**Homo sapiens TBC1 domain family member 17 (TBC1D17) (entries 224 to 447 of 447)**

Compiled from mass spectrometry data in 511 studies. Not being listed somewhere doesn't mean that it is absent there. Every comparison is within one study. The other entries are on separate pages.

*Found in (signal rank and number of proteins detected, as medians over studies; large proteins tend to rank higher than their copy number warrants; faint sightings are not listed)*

LS174T cells | no. 3500 of 6000 (1 study)
CD4+CCR6+ T cells | no. 3200 of 5000 (1 study)
neural progenitor cells | no. 3700 of 6500 (2 studies, 3400 to 4000)
intestinal epithelial cell monolayers | no. 3400 of 5500 (1 study)
metastatic pancreatic ductal adenocarcinoma tumor | no. 3800 of 7000 (1 study)
TIG-3 cells | no. 3700 of 6700 (1 study)
SEM cells | no. 4100 of 8100 (1 study)
SUM159PT cells | no. 3400 of 5500 (3 studies, 2200 to 3500)
PNT1A cells | no. 3400 of 5300 (1 study)
transplanted colon organoids | no. 3200 of 4700 (1 study)
microglia | no. 3900 of 7200 (1 study)
HFFF-TERT fibroblasts (Homo sapiens with Vaccinia virus) | no. 3900 of 6900 (2 studies)
KM12C cells | no. 3800 of 6800 (1 study)
MEG-01 cells | no. 4000 of 7300 (2 studies, 2900 to 5000)
urothelial cells (Homo sapiens with BK polyomavirus) | no. 4100 of 7500 (1 study)
liver endothelial cells | no. 4300 of 8400 (1 study)
bronchial epithelial cells (Homo sapiens with Severe acute respiratory syndrome-related coronavirus) | no. 3400 of 5400 (1 study)
fibroblasts (Homo sapiens with Murine respirovirus) | no. 4000 of 7300 (1 study)
LS1034 cells | no. 4200 of 7900 (1 study)
U2OS cells | no. 4200 of 8000 (5 studies, 3400 to 5500)
DLD-1 cells | no. 4500 of 9300 (2 studies, 4200 to 4900)
trophectoderm-like cells | no. 4400 of 8600 (1 study)
A549-hACE2 cells | no. 3900 of 6700 (1 study)
liver metastasis | no. 4000 of 7000 (1 study)
aortic endothelial cells | no. 4400 of 8600 (1 study)
Flp-In T-REx 293 cells | no. 4400 of 8300 (1 study)
left atrium | no. 3500 of 5300 (1 study)
urothelial cells | no. 4200 of 7500 (1 study)
PANC-1 cells | no. 4300 of 7800 (3 studies, 3900 to 5300)
lung endothelial cells | no. 4400 of 8500 (1 study)
A549 cells (Homo sapiens with Influenza A virus) | no. 4500 of 8800 (2 studies, 4000 to 5000)
MCF-7 cells | no. 4200 of 7400 (9 studies, middle half 3400 to 5000)
HMy2.C1R cells | no. 4300 of 7700 (1 study)
THP-1 macrophages | no. 3600 of 5500 (1 study)
pelvis | no. 3600 of 5400 (1 study)
pelvis bone marrow | no. 3600 of 5500 (1 study)
BJ-5ta cells | no. 3900 of 6400 (1 study)
Caco-2 cells (Homo sapiens with Severe acute respiratory syndrome coronavirus 2) | no. 3900 of 6300 (2 studies, 2700 to 5100)
iPSC-derived retinal pigment epithelium | no. 4300 of 7600 (1 study)
kidney endothelial cells | no. 4500 of 8500 (1 study)
iPSC-derived cardiac cells | no. 4100 of 6800 (1 study)
HUVEC | no. 4600 of 8900 (2 studies, 4500 to 4700)
cholangiocytes | no. 4300 of 7500 (1 study)
A549-hACE2 cells (Homo sapiens with Severe acute respiratory syndrome coronavirus 2) | no. 4000 of 6700 (1 study)
THP-1 cells | no. 3900 of 6200 (1 study)
bronchial epithelial cells (Homo sapiens with Severe acute respiratory syndrome coronavirus 2) | no. 3600 of 5400 (1 study)
VCaP cells | no. 4200 of 7100 (1 study)
cultured cancer cells | no. 4500 of 8300 (1 study)
GAMG cells | no. 4200 of 7400 (1 study)
MV4-11 cells | no. 4300 of 7400 (3 studies, 3300 to 4500)
2-cell embryo | no. 3900 of 6100 (1 study)
brain endothelial cells | no. 4600 of 8500 (1 study)
SKOV3-IP1 cells | no. 4000 of 6300 (1 study)
HepG2 cells | no. 4500 of 8200 (8 studies, middle half 4200 to 4800)
SW1463 cells | no. 4700 of 8600 (1 study)
ovarian clear cell carcinoma cells | no. 3900 of 6100 (1 study)
neural stem cells | no. 4600 of 8400 (2 studies, 4000 to 5200)
Huh7 cells (Homo sapiens with SARS coronavirus) | no. 4100 of 6500 (1 study)
KM12SM cells | no. 4100 of 6700 (1 study)
Jurkat cells | no. 4400 of 7500 (5 studies, 3000 to 4800)
proximal tubular epithelial cells | no. 4000 of 6400 (1 study)
tumor | no. 4000 of 6200 (1 study)
vertebra bone marrow | no. 3800 of 5400 (1 study)
iPSC-derived macrophages | no. 4100 of 6400 (2 studies, 2100 to 6100)
CD4+ T cells | no. 4500 of 7700 (1 study)
foreskin fibroblasts | no. 4400 of 7200 (1 study)
A375 cells | no. 4600 of 8000 (5 studies, 2500 to 5500)
A-498 cells | no. 4500 of 7400 (1 study)
lymphoma cell lines | no. 5000 of 9100 (1 study)
testis | no. 4000 of 5700 (1 study)
HAP1 cells | no. 4900 of 8600 (3 studies, 4100 to 5600)
enteroids | no. 4200 of 6300 (1 study)
A673 cells | no. 4200 of 6300 (1 study)
colon cancer cells | no. 4100 of 6100 (1 study)
lentoid bodies | no. 4900 of 8700 (1 study)
LM2 cells | no. 4600 of 7400 (1 study)
HaCaT cells | no. 5000 of 9000 (2 studies, 4300 to 5700)
WM239A cells | no. 4500 of 7200 (1 study)
iPSC-derived midbrain progenitor cells | no. 4400 of 6700 (1 study)
intestinal organoid monolayers (Homo sapiens with microbial community) | no. 4300 of 6300 (1 study)
ovarian tumor | no. 4800 of 8100 (2 studies, 4600 to 5000)
HEK293 cells | no. 4900 of 8200 (12 studies, middle half 3800 to 5200)
cancer cell lines | no. 4600 of 7300 (1 study)
MIA PaCa-2 cells | no. 4800 of 7800 (2 studies, 4000 to 5600)
T-ALL cells | no. 4700 of 7500 (1 study)
CD34+ hematopoietic stem/progenitor cells | no. 4600 of 7000 (1 study)
VL-17A cells | no. 4300 of 6100 (1 study)
SH-SY5Y cells | no. 5000 of 8400 (7 studies, 4200 to 5700)
Ramos cells | no. 4500 of 6800 (1 study)
A2780 cells | no. 4800 of 7600 (2 studies, 4600 to 5000)
HCT116 cells | no. 5100 of 8700 (5 studies, 4800 to 5500)
JJN-3 cells | no. 5100 of 8400 (1 study)
OECM-1 cells | no. 4500 of 6700 (1 study)
NCI-H929 cells | no. 5200 of 8500 (1 study)
embryoid bodies | no. 4800 of 7200 (1 study)
pericytes | no. 4500 of 6500 (1 study)
Hep3B2.1-7 cells | no. 4600 of 6600 (1 study)
retinal pigment epithelium | no. 4800 of 7100 (1 study)
K562 cells | no. 5200 of 8200 (3 studies, 4900 to 5300)
HEK293 Flp-In cells | no. 5300 of 8400 (1 study)
BE(2)-C cells | no. 4900 of 7400 (1 study)
SK-MEL-147 cells | no. 5100 of 8000 (1 study)
BLM cells | no. 5100 of 7700 (1 study)
HFFF-TERT fibroblasts (Homo sapiens with Human betaherpesvirus 5) | no. 5100 of 7800 (1 study)
HMC3 cells | no. 5300 of 8200 (1 study)
OCI-Ly1 cells | no. 5200 of 7900 (1 study)
glioma stem cells | no. 5400 of 8500 (2 studies, 4000 to 6800)
HEK293T cells | no. 5300 of 8000 (8 studies, middle half 4900 to 5500)
RKO cells | no. 5100 of 7300 (1 study)
leukemic stem/progenitor cells | no. 5300 of 7800 (1 study)
MEL202 R625G-DEG cells | no. 5400 of 7900 (1 study)
SW480 cells | no. 5600 of 8500 (3 studies, 4400 to 6000)
A431 cells | no. 5400 of 7900 (1 study)
mobilized peripheral blood CD34+ cells | no. 5600 of 8300 (1 study)

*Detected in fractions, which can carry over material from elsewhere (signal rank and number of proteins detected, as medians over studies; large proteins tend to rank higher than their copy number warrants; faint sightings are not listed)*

angular gyrus, sarkosyl-insoluble fraction | no. 940 of 7500 (1 study)
brain white matter, myelin | no. 750 of 4600 (1 study)
spinal cord, synaptoneurosomes | no. 1100 of 5500 (1 study)

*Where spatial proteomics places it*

cytosol | U2OS cells, HEK293 cells, SGBS adipocytes, SGBS preadipocytes, iNeurons, CFBE41o- cells, A549 cells

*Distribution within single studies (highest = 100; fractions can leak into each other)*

HCC1419 cells 100, BT-20 cells 86, HCC1143 cells 81, HCC38 cells 78, down to MDA-MB-157 cells 47
MDA-MB-453 cells 100, MDA-MB-468 cells 62, MDA-MB-231 cells 60, SUM185PE cells 52, down to BT-549 cells 40
hepatocytes 100, hepatic stellate cells 33, liver sinusoidal endothelial cells 20, Kupffer cells 9
induced pluripotent stem cells 100, HT-29 cells 45, RKO cells 16
G-361 cells 100, SK-MEL-1 cells 74, RPMI-7951 cells 58, A375 cells 58, down to SK-MEL-3 cells 42
COG-LL-394h cells 100, TALL-104 cells 83, NALL-1 cells 73, COG-LL-355h cells 65, down to MOLT-17 cells 34
COR-L24 cells 100, TT cells 48, KYSE-270 cells 3, SU.86.86 cells 2
PLC/PRF/5 cells 100, Huh7 cells 86, SNU-387 cells 81, SNU-182 cells 76, down to HepG2 cells 35
PLC/PRF/5 cells 100, Huh7 cells 87, SNU-387 cells 81, SNU-182 cells 76, down to HepG2 cells 35
fractions of neural stem cells: cytosol 100, whole 85, nucleus 28

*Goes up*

SARS-CoV-2 infection (24 h) vs mock — human Calu-3 cells — 1.6-fold (n=3)
day 70 vs day 0 of differentiation — human cerebral organoids derived from stem cells — 1.3-fold (n=4)
day 120 vs day 0 of differentiation — human cerebral organoids derived from stem cells — 1.4-fold (n=4)
cortical organoids (IDMA medium) vs undifferentiated iPSCs — 10-week cortical organoids differentiated from human induced pluripotent stem cells vs human induced pluripotent stem cells (UCLiOO017-A-1 line) — 3.1-fold (n=3)
cortical organoids (BrainPhys medium) vs undifferentiated iPSCs — 10-week cortical organoids differentiated from human induced pluripotent stem cells vs human induced pluripotent stem cells (UCLiOO017-A-1 line) — 1.8-fold (n=3)
14 days of differentiation (PBS) vs undifferentiated — human neural stem cells differentiated in culture for 14 days vs human neural stem cells in culture — 2.1-fold (n=3)
90 days of differentiation vs undifferentiated stem cells — human neocortex-derived neuroepithelial stem cell cultures — 1.8-fold (n=3)
orthochromatic stage vs polychromatophilic stage — FACS-sorted erythroid cells from in vitro differentiation of human CD34+ hematopoietic stem and progenitor cells — 1.5-fold (n=4)
doxycycline-induced EWSR1-FLI1 knockdown vs untreated — human EW-1 Ewing sarcoma cells with doxycycline-inducible EWSR1-FLI1 shRNA — 1.6-fold (n=3)
gefitinib-resistant HCC827/GR vs parental HCC827 — human HCC827 lung adenocarcinoma cells — 1.8-fold (n=3)
chronic heat stress 39 °C for 4 days vs 37 °C, Hsp90α knockout — human HEK293T cells — 1.5-fold (n=3)
DMAC1 knockout vs wild type — human HEK293T cells — 1.5-fold (n=3)
miR-940 overexpression vs control pre-miR transfection — human HT-1080 fibrosarcoma cells — 2.4-fold (n=4)
serum starvation (0.01% FBS, 1 day) vs complete medium — proliferative early-passage human IMR90 lung fibroblasts — 2-fold (n=3)
ATG12 knockout vs wild type — human H9 embryonic stem cell-derived induced neurons at day 20 of differentiation — 1.4-fold (n=4)
day 7 of neuronal induction vs undifferentiated iPSCs — human iPSC-derived cells carrying doxycycline-inducible NGN2, cultured feeder-free — 2.5-fold (n=3)
day 14 of neuronal induction vs undifferentiated iPSCs — human iPSC-derived cells carrying doxycycline-inducible NGN2, cultured feeder-free — 2.6-fold (n=3)
day 60 vs day 5 of maturation, wild type — human iPSC-derived cardiomyocytes — 3.2-fold (n=3)
day 60 vs day 5 of maturation, cTnC D65A mutant — human iPSC-derived cardiomyocytes — 3.4-fold (n=3)
day 21 of neuronal differentiation vs undifferentiated iPSCs — human KOLF2.1J iPSCs differentiated into neurons in culture — 1.6-fold (n=5)
day 28 of neuronal differentiation vs undifferentiated iPSCs — human KOLF2.1J iPSCs differentiated into neurons in culture — 1.5-fold (n=5)
differentiation day 2 (48 h) vs proliferating myoblasts (day -1) — immortalized human KM155C25 skeletal muscle satellite cells — 1.4-fold (n=3)
differentiation day 3 (72 h) vs proliferating myoblasts (day -1) — immortalized human KM155C25 skeletal muscle satellite cells — 1.8-fold (n=3)
differentiation day 4 (96 h) vs proliferating myoblasts (day -1) — immortalized human KM155C25 skeletal muscle satellite cells — 2.1-fold (n=3)
10 nM R1881 vs ethanol vehicle — human LNCaP cells grown in charcoal-stripped serum medium — 1.6-fold (n=3)
day 15 of differentiation vs day 0, wild type — human LUHMES cells differentiated towards neurons in culture — 2.8-fold (n=3)
TGF-β1 (10 days) vs untreated — human MCF10A cells — 1.5-fold (n=2)
STARD7 shRNA knockdown vs control shRNA — human MCF7 breast cancer cells — 1.6-fold (n=3)
palbociclib (7 days) vs DMSO, in serum-containing medium — human MDA-MB-231 breast cancer cells — 1.6-fold (n=2)
palbociclib (7 days) vs DMSO, serum-free medium for the last 24 h — human MDA-MB-231 breast cancer cells — 1.4-fold (n=3)
JPH203 plus MK-2206 vs JPH203 alone — human MIA PaCa-2 pancreatic cancer cells — 1.5-fold (n=3)
IGF1 supplementation vs none, day 5 of differentiation — primary human myotubes differentiated in culture from skeletal muscle myoblasts in serum-free medium — 1.6-fold (n=4)
day 10 vs day 1 of differentiation, without IGF1 — primary human myotubes differentiated in culture from skeletal muscle myoblasts in serum-free medium — 3.1-fold (n=4)
day 10 vs day 1 of differentiation, with IGF1 — primary human myotubes differentiated in culture from skeletal muscle myoblasts in serum-free medium — 5-fold (n=4)
PC3 prostate cancer cells vs benign RWPE-1 cells, both in MEM — human PC3 prostate cancer cells vs human RWPE-1 benign prostate epithelial cells — 1.5-fold (n=3)
day 3 vs day 0 of neuronal induction, 2D culture — human ReNcell neural stem cells differentiated into neurons — 1.8-fold (n=2)
day 8 vs day 0 of neuronal induction, 2D culture — human ReNcell neural stem cells differentiated into neurons — 2.4-fold (n=2)
day 18 vs day 0 of neuronal induction, 2D culture — human ReNcell neural stem cells differentiated into neurons — 2.2-fold (n=2)
day 3 vs day 0 of neuronal induction, 3D culture — human ReNcell neural stem cells differentiated into neurons — 1.4-fold (n=2); this study has 2 more such comparisons
differentiated vs undifferentiated, wild type — human SH-SY5Y neuroblastoma cells — 1.5-fold (n=3)
PMA-differentiated M0 macrophages vs undifferentiated THP-1 monocytes — PMA-differentiated human THP-1 macrophages vs human THP-1 cells — 2.2-fold (n=3)

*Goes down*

EBV infection (2 days) vs uninfected — primary B cells isolated from human peripheral blood and cultured — 1.4-fold (n=3)
EBV infection (4 days) vs uninfected — primary B cells isolated from human peripheral blood and cultured — 2.2-fold (n=3)
EBV infection (7 days) vs uninfected — primary B cells isolated from human peripheral blood and cultured — 2.4-fold (n=3)
EBV infection (14 days) vs uninfected — primary B cells isolated from human peripheral blood and cultured — 1.8-fold (n=3)
EBV infection (28 days) vs uninfected — primary B cells isolated from human peripheral blood and cultured — 1.7-fold (n=3)
conversion into adipocyte-like cells vs non-converted fibroblasts — normal human dermal fibroblasts cultured in vitro — 1.7-fold (n=6)
neoplastic parenchyma vs histologically healthy acinar parenchyma — microdissected parenchymal regions of pancreas from pancreatic ductal adenocarcinoma patients — 1.5-fold (n=9)
invasive carcinoma vs FOXJ1-negative epithelium — laser-microdissected epithelial cells from human fallopian tube lesions and high-grade serous carcinoma — 1.6-fold (n=6)
BRG1 knockout after 8 months vs early time point — human HCT116 colorectal cancer cells — 1.4-fold (n=2)
HCMV infection (48 h) vs mock, in wild-type cells — human HFF-1 foreskin fibroblasts — 2.1-fold (n=4)
day 1 vs day 0 of neuronal differentiation — H9 human embryonic stem cells differentiating into induced neurons by NGN2 induction — 1.4-fold (n=2)
day 2 vs day 0 of neuronal differentiation — H9 human embryonic stem cells differentiating into induced neurons by NGN2 induction — 1.6-fold (n=2)
day 4 vs day 0 of neuronal differentiation — H9 human embryonic stem cells differentiating into induced neurons by NGN2 induction — 1.8-fold (n=2)
day 6 vs day 0 of neuronal differentiation — H9 human embryonic stem cells differentiating into induced neurons by NGN2 induction — 1.7-fold (n=2); this study has 2 more such comparisons
lesional psoriasis skin vs healthy control skin — laser-microdissected inner epidermis (excluding stratum corneum) of human skin biopsies — 1.6-fold (n=8)
day 4 of differentiation vs day 0 iPSCs — human Ff-I01 iPSCs differentiated into hepatocyte-like cells in 2D culture — 1.4-fold (n=2)
day 7 of differentiation vs day 0 iPSCs — human Ff-I01 iPSCs differentiated into hepatocyte-like cells in 2D culture — 2.1-fold (n=3)
day 9 of differentiation vs day 0 iPSCs — human Ff-I01 iPSCs differentiated into hepatocyte-like cells in 2D culture — 1.9-fold (n=3)
day 11 of differentiation vs day 0 iPSCs — human Ff-I01 iPSCs differentiated into hepatocyte-like cells in 2D culture — 1.7-fold (n=3); this study has 2 more such comparisons
chronic BRAF-inhibitor resistant vs parental, both DMSO-treated — human K029A melanoma cells — 1.4-fold (n=3)
ruxolitinib vs untreated, both in hypoxia (1% O2) — mitochondria isolated from human MCF-7 cells — 2.9-fold
M1 polarization (LPS + IFN-gamma) vs M2 polarization (IL-4 + IL-13) — in vitro polarized macrophages derived from blood monocytes of healthy donors — 2.1-fold (n=3)
500 nM brequinar (24 h) vs DMSO — human PaTu-8902 pancreatic cancer cells — 1.5-fold (n=3)
5 uM brequinar (24 h) vs DMSO — human PaTu-8902 pancreatic cancer cells — 1.6-fold (n=3)
signet ring carcinoma cells vs non-cancerous epithelial cells — laser-microdissected cells from formalin-fixed prostate tissue of a patient with signet ring cell carcinoma — 1.7-fold (n=3)
reconditioning with whole blood vs decellularized — tissue-engineered human veins — 1.4-fold (n=15)

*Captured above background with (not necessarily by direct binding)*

APEX2-ULK1 vs APEX2 alone, both with non-targeting siRNA — APEX2 proximity-labelling streptavidin pull-downs from human HEK293 Flp-In T-REx cells — 3.9-fold (n=3)
BirA*-OPTN pull-down vs BirA* alone — streptavidin pull-downs from human hTERT RPE-1 cells after biotin labelling — quantified only in BirA*-OPTN (n=3)
APEX2-LC3B pull-down vs APEX2 alone — streptavidin pull-downs from VPS37A knockout human U-2 OS cells expressing FLAG-APEX2, starved for 90 min — quantified only in APEX2-LC3B (n=3)

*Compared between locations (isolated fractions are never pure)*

late vs early endosomes, infected without amphotericin B — Homo sapiens A549 cells — 1.9-fold higher (n=3)
primary adipocytes vs stromal vascular fraction — Homo sapiens — 1.8-fold higher (n=7)
nucleus vs cytosol, resting cells — Homo sapiens CD4+ T cells — 3.1-fold lower (n=3)
membrane/organelle fraction vs cytosol, resting cells — Homo sapiens CD4+ T cells — 2.3-fold lower (n=3)
nuclear vs cytoplasmic fraction, mock-infected — Homo sapiens foreskin fibroblasts — 1.8-fold lower (n=3)
HT-29 cells vs iPSCs — Homo sapiens — 2.2-fold lower (n=3)
100,000 g pellet vs 10,000 g pellet — extracellular vesicles from conditioned medium of human Jurkat cells — 2.1-fold higher (n=3)
liver sinusoidal endothelial cells vs hepatocytes — Homo sapiens — 3.5-fold lower (n=3)
nucleus vs whole cell input — human neural stem cells — 2.7-fold lower (n=4)
nucleus vs cytosol — human neural stem cells — 3.4-fold lower (n=4)
ductal organoids vs exocrine tissue — Homo sapiens — 2.7-fold lower (n=2)
stroma vs tumor epithelium — Homo sapiens — 1.8-fold higher (n=15)
RKO cells vs iPSCs — Homo sapiens — 6-fold lower (n=3)
white matter vs cortex in control brain — laser-microdissected formalin-fixed post-mortem human brain tissue — 1.7-fold higher (n=3)

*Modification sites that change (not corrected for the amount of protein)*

S602 phosphorylation (Q9HA65): 10% serum (10 min) vs untreated — human cardiac myocytes (HCM) in culture — 4.6-fold lower (n=4)
S602 phosphorylation (Q9HA65): cisplatin for 24 h vs untreated, V5 control cells — human OVCAR5 ovarian cancer cells — 1.6-fold higher (n=4)
S602 phosphorylation (Q9HA65): differentiated adipocytes (solvent) vs preadipocytes — differentiated human SGBS adipocytes at day 12 vs human SGBS preadipocytes — 3.4-fold higher (n=4)
S604 phosphorylation (Q9HA65): 10% serum (10 min) vs untreated — human BT-474 cells — 79-fold lower (n=4)
S604 phosphorylation (Q9HA65): cisplatin for 24 h vs untreated, V5 control cells — human OVCAR5 ovarian cancer cells — 1.7-fold higher (n=4)
S604 phosphorylation (Q9HA65): cisplatin for 24 h vs untreated, V5-CT45 cells — human OVCAR5 ovarian cancer cells — 1.9-fold higher (n=4)
S604 phosphorylation (Q9HA65): differentiated adipocytes (solvent) vs preadipocytes — differentiated human SGBS adipocytes at day 12 vs human SGBS preadipocytes — 4-fold higher (n=4)
S608 phosphorylation (Q9HA65): cisplatin for 24 h vs untreated, V5-CT45 cells — human OVCAR5 ovarian cancer cells — 2.7-fold higher (n=4)
S613 phosphorylation (Q9HA65): 10% serum (10 min) vs untreated — human HaCaT cells — 29-fold higher (n=4)
S613 phosphorylation (Q9HA65): 10% serum (10 min) vs untreated — human ML-1 cells — 22-fold lower (n=4)
T620 phosphorylation (Q9HA65): DYRK1B-SFB overexpression (doxycycline, 36 h) vs DYRK1B control line — human RPE1 epithelial cells — 1.6-fold higher (n=2)
T620 phosphorylation (Q9HA65): 2 µM rosiglitazone vs solvent control — differentiated human SGBS adipocytes at day 12 — 2.1-fold lower (n=4)